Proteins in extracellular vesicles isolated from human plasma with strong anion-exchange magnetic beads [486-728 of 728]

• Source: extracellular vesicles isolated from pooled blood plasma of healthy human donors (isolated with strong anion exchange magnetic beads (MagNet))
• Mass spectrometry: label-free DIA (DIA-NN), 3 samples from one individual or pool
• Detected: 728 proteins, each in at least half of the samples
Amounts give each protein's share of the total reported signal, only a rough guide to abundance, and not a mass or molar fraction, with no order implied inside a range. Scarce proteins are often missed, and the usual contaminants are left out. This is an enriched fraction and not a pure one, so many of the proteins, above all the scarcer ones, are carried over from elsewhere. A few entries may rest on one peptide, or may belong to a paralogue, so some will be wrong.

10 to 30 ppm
• ABI3BP (Target of Nesh-SH3)
• ADAMTS13 (A disintegrin and metalloproteinase with thrombospondin motifs 13)
• AHNAK (Neuroblast differentiation-associated protein AHNAK)
• ALDOB/ALDOA/ALDOC (Fructose-bisphosphate aldolase B)
• ANXA2/ANXA2P2 (Annexin A2)
• APOF (Apolipoprotein F)
• ARRB1/ARRB2 (Beta-arrestin-1)
• ASGR2 (Asialoglycoprotein receptor 2)
• B2M (Beta-2-microglobulin)
• CALM2/CALML3/CALM3/… (Calmodulin-2)
• CAMP (Cathelicidin antimicrobial peptide)
• CAP1 (Adenylyl cyclase-associated protein 1)
• CCIN (Calicin)
• CD14 (Monocyte differentiation antigen CD14)
• CD36 (Platelet glycoprotein 4)
• CD81 (CD81 antigen)
• CDH5 (Cadherin-5)
• CFHR5 (Complement factor H-related protein 5)
• CFL2/CFL1 (Cofilin-2)
• CHGA (Chromogranin-A)
• CLIC1 (Chloride intracellular channel protein 1)
• COL18A1 (Collagen alpha-1(XVIII) chain)
• COL6A2 (Collagen alpha-2(VI) chain)
• COMP/THBS4 (Cartilage oligomeric matrix protein)
• CRISP3 (Cysteine-rich secretory protein 3)
• CRTAC1 (Cartilage acidic protein 1)
• CST3 (Cystatin-C)
• CTSB (Cathepsin B)
• CYCS (Cytochrome c)
• DBH (Dopamine beta-hydroxylase)
• DMKN (Dermokine)
• F11 (Coagulation factor XI)
• F11R (Junctional adhesion molecule A)
• F7 (Coagulation factor VII)
• GGCT (Gamma-glutamylcyclotransferase)
• GP9 (Platelet glycoprotein IX)
• GPI (Glucose-6-phosphate isomerase)
• GSR (Glutathione reductase, mitochondrial)
• H2AC4/H2AC18/H2AC11/… (Histone H2A type 1-B/E)
• H4C1 (Histone H4)
• HSP90AA1 (Heat shock protein HSP 90-alpha)
• HSP90B1 (Endoplasmin)
• HSPA5 (Endoplasmic reticulum chaperone BiP)
• HSPA8/HSPA2 (Heat shock cognate 71 kDa protein)
• IGF2 (Insulin-like growth factor 2)
• IGHV1-69-2 (Immunoglobulin heavy variable 1-69-2)
• IGHV1OR21-1 (Immunoglobulin heavy variable 1/OR21-1 (non-functional))
• IGHV3-21 (Immunoglobulin heavy variable 3-21)
• IGKV2D-40/IGKV2-40 (Immunoglobulin kappa variable 2D-40)
• IGLV10-54 (Immunoglobulin lambda variable 10-54)
• IGLV3-27 (Immunoglobulin lambda variable 3-27)
• ITGA6 (Integrin alpha-6)
• LAMP1 (Lysosome-associated membrane glycoprotein 1)
• LAMP2 (Lysosome-associated membrane glycoprotein 2)
• LDHA (L-lactate dehydrogenase A chain)
• LIMS1 (LIM and senescent cell antigen-like-containing domain protein 1)
• LTF (Lactotransferrin)
• MAN1A1 (Mannosyl-oligosaccharide 1,2-alpha-mannosidase IA)
• MAN2A2 (Alpha-mannosidase 2x)
• MMRN1 (Multimerin-1)
• MPIG6B (Megakaryocyte and platelet inhibitory receptor G6b)
• MSN (Moesin)
• MYH10 (Myosin-10)
• MYL12A/MYL12B (Myosin regulatory light chain 12A)
• PARVB/PARVA (Beta-parvin)
• PCOLCE (Procollagen C-endopeptidase enhancer 1)
• PEBP1 (Phosphatidylethanolamine-binding protein 1)
• PKM (Pyruvate kinase PKM)
• PLS3/LCP1 (Plastin-3)
• PPARD (Peroxisome proliferator-activated receptor delta)
• PRDX2/PRDX1 (Peroxiredoxin-2)
• PRDX6 (Peroxiredoxin-6)
• PROZ (Vitamin K-dependent protein Z)
• QSOX1 (Sulfhydryl oxidase 1)
• RAB27A/RAB27B (Ras-related protein Rab-27A)
• RNASE4 (Ribonuclease 4)
• RSU1 (Ras suppressor protein 1)
• SAA2 (Serum amyloid A-2 protein)
• SELL (L-selectin)
• SERPINA10 (Protein Z-dependent protease inhibitor)
• SNCA (Alpha-synuclein)
• STOM (Stomatin)
• SUPT5H (Transcription elongation factor SPT5)
• TAGLN2 (Transgelin-2)
• TFRC (Transferrin receptor protein 1)
• TGFBI (Transforming growth factor-beta-induced protein ig-h3)
• TKT (Transketolase)
• TNC (Tenascin)
• TPI1 (Triosephosphate isomerase)
• TPM1 (Tropomyosin alpha-1 chain)
• TSG101 (Tumor susceptibility gene 101 protein)
• TUBB/TUBB4B/TUBB4A (Tubulin beta chain)
• VSIG4 (V-set and immunoglobulin domain-containing protein 4)
• WDR1 (WD repeat-containing protein 1)
• XPNPEP2 (Xaa-Pro aminopeptidase 2)
• YWHAB (14-3-3 protein beta/alpha)
• YWHAG (14-3-3 protein gamma)

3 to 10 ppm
• A0A0J9YW62 (Immunoglobulin V-set domain-containing protein)
• ACLY (ATP-citrate synthase)
• ACTN4 (Alpha-actinin-4)
• ACTR2 (Actin-related protein 2)
• ACTR3 (Actin-related protein 3)
• ALPL (Alkaline phosphatase, tissue-nonspecific isozyme)
• ANGPTL6 (Angiopoietin-related protein 6)
• ANPEP (Aminopeptidase N)
• APMAP (Adipocyte plasma membrane-associated protein)
• ARFIP1 (Arfaptin-1)
• ARPC3 (Actin-related protein 2/3 complex subunit 3)
• ARPC4 (Actin-related protein 2/3 complex subunit 4)
• CA3 (Carbonic anhydrase 3)
• CAT (Catalase)
• CD44 (CD44 antigen)
• CETP (Cholesteryl ester transfer protein)
• COL6A1 (Collagen alpha-1(VI) chain)
• COL6A3 (Collagen alpha-3(VI) chain)
• CORO1C (Coronin-1C)
• CTSD (Cathepsin D)
• CYB5R3 (NADH-cytochrome b5 reductase 3)
• DNM1L (Dynamin-1-like protein)
• EEF1G (Elongation factor 1-gamma)
• EFEMP1 (EGF-containing fibulin-like extracellular matrix protein 1)
• EMILIN1 (EMILIN-1)
• ENO1 (Alpha-enolase)
• ENO3 (Beta-enolase)
• GANAB (Neutral alpha-glucosidase AB)
• GDI2 (Rab GDP dissociation inhibitor beta)
• GNAI2 (Guanine nucleotide-binding protein G(i) subunit alpha-2)
• GNB3/GNB1/GNB4/… (Guanine nucleotide-binding protein G(I)/G(S)/G(T) subunit beta-3)
• GOT2 (Aspartate aminotransferase, mitochondrial)
• GSTO1 (Glutathione S-transferase omega-1)
• HK1 (Hexokinase-1)
• HLA-A/HLA-H (HLA class I histocompatibility antigen, A alpha chain)
• HLA-C (HLA class I histocompatibility antigen, C alpha chain)
• HSPA1A/HSPA1B/HSPA1L (Heat shock 70 kDa protein 1A)
• HSPA7/HSPA6 (Putative heat shock 70 kDa protein 7)
• HSPB1 (Heat shock protein beta-1)
• HSPG2 (Basement membrane-specific heparan sulfate proteoglycan core protein)
• IGHJ2 (Immunoglobulin heavy joining 2)
• IGHV1-24 (Immunoglobulin heavy variable 1-24)
• IGHV1-69D (Immunoglobulin heavy variable 1-69D)
• IGHV3-48 (Immunoglobulin heavy variable 3-48)
• IGHV3-66/IGHV3-53 (Immunoglobulin heavy variable 3-66)
• IGHV4-31 (Immunoglobulin heavy variable 4-31)
• IGLC7 (Immunoglobulin lambda constant 7)
• IGLV4-3 (Immunoglobulin lambda variable 4-3)
• IGLV4-60 (Immunoglobulin lambda variable 4-60)
• IL1RAP (Interleukin-1 receptor accessory protein)
• ITGB1 (Integrin beta-1)
• JUP (Junction plakoglobin)
• LAMB1 (Laminin subunit beta-1)
• LAMC1 (Laminin subunit gamma-1)
• LCN2 (Neutrophil gelatinase-associated lipocalin)
• LRP1 (Prolow-density lipoprotein receptor-related protein 1)
• MB (Myoglobin)
• MTPN (Myotrophin)
• NID1 (Nidogen-1)
• P4HB (Protein disulfide-isomerase)
• PDIA3 (Protein disulfide-isomerase A3)
• PDIA4 (Protein disulfide-isomerase A4)
• PDLIM1 (PDZ and LIM domain protein 1)
• PECAM1 (Platelet endothelial cell adhesion molecule)
• PEPD (Xaa-Pro dipeptidase)
• PGK2/PGK1 (Phosphoglycerate kinase 2)
• PPIF (Peptidyl-prolyl cis-trans isomerase F, mitochondrial)
• PRDX4 (Peroxiredoxin-4)
• PRH1 (Salivary acidic proline-rich phosphoprotein 1/2)
• PROCR (Endothelial protein C receptor)
• PTPRJ (Receptor-type tyrosine-protein phosphatase eta)
• PYGL (Glycogen phosphorylase, liver form)
• RAB1A (Ras-related protein Rab-1A)
• RAC2/RAC3/RAC1 (Ras-related C3 botulinum toxin substrate 2)
• RELN (Reelin)
• RTN4 (Reticulon-4)
• SEPTIN11/SEPTIN6/SEPTIN8 (Septin-11)
• SEPTIN7/SEPTIN14 (Septin-7)
• SLC4A1 (Band 3 anion transport protein)
• SLPI (Antileukoproteinase)
• SOD2 (Superoxide dismutase [Mn], mitochondrial)
• SPP2 (Secreted phosphoprotein 24)
• SRC/YES1/FYN (Proto-oncogene tyrosine-protein kinase Src)
• STXBP2 (Syntaxin-binding protein 2)
• THBS3/THBS4 (Thrombospondin-3)
• TNXA/TNXB (Putative tenascin-XA)
• TPM3 (Tropomyosin alpha-3 chain)
• TUBB2A/TUBB4B/TUBB2B (Tubulin beta-2A chain)
• VCP (Transitional endoplasmic reticulum ATPase)
• VDAC3 (Non-selective voltage-gated ion channel VDAC3)
• ZYX (Zyxin)

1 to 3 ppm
• ACTN3 (Alpha-actinin-3)
• ADAMTSL4 (ADAMTS-like protein 4)
• ANTXR2 (Anthrax toxin receptor 2)
• CALR (Calreticulin)
• CAVIN2 (Caveolae-associated protein 2)
• CCDC13 (Coiled-coil domain-containing protein 13)
• CD59 (CD59 glycoprotein)
• DSP (Desmoplakin)
• EHBP1L1 (EH domain-binding protein 1-like protein 1)
• F2RL3 (Proteinase-activated receptor 4)
• FBP1 (Fructose-1,6-bisphosphatase 1)
• FHL1 (Four and a half LIM domains protein 1)
• FTL (Ferritin light chain)
• G6PD (Glucose-6-phosphate 1-dehydrogenase)
• GGH (Gamma-glutamyl hydrolase)
• GNPTG (N-acetylglucosamine-1-phosphotransferase subunit gamma)
• HSP90AB1 (Heat shock protein HSP 90-beta)
• IDH2 (Isocitrate dehydrogenase [NADP], mitochondrial)
• IGHV3-20 (Immunoglobulin heavy variable 3-20)
• IGHV4OR15-8 (Immunoglobulin heavy variable 4/OR15-8 (non-functional))
• ITGA2 (Integrin alpha-2)
• ITLN1 (Intelectin-1)
• LAMA2 (Laminin subunit alpha-2)
• LTBP1 (Latent-transforming growth factor beta-binding protein 1)
• MAN2A1 (Alpha-mannosidase 2)
• MMP2 (72 kDa type IV collagenase)
• PFKP (ATP-dependent 6-phosphofructokinase, platelet type)
• PGAM1/PGAM2 (Phosphoglycerate mutase 1)
• PI16 (Peptidase inhibitor 16)
• PLXDC2 (Plexin domain-containing protein 2)
• PNP (Purine nucleoside phosphorylase)
• RAB11A/RAB11B (Ras-related protein Rab-11A)
• RAN (GTP-binding nuclear protein Ran)
• SDCBP (Syntenin-1)
• SERPINE2 (Glia-derived nexin)
• SLC2A1 (Solute carrier family 2, facilitated glucose transporter member 1)
• SOD3 (Extracellular superoxide dismutase [Cu-Zn])
• TGFB1I1 (Transforming growth factor beta-1-induced transcript 1 protein)
• VASP (Vasodilator-stimulated phosphoprotein)
• YWHAE (14-3-3 protein epsilon)
• YWHAH (14-3-3 protein eta)

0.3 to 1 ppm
• CCT4 (T-complex protein 1 subunit delta)
• COL1A1 (Collagen alpha-1(I) chain)
• FCN1 (Ficolin-1)
• ICOSLG (ICOS ligand)
• KPNB1 (Importin subunit beta-1)
• PSMA1 (Proteasome subunit alpha type-1)
• PYGB (Glycogen phosphorylase, brain form)
• TFPI (Tissue factor pathway inhibitor)
• VCAM1 (Vascular cell adhesion protein 1)
• VNN1 (Pantetheinase)

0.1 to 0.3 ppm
• CSRP1 (Cysteine and glycine-rich protein 1)
• SSC5D (Soluble scavenger receptor cysteine-rich domain-containing protein SSC5D)

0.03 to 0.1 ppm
• ENDOD1 (Endonuclease domain-containing 1 protein)
• TGOLN2 (Trans-Golgi network integral membrane protein 2)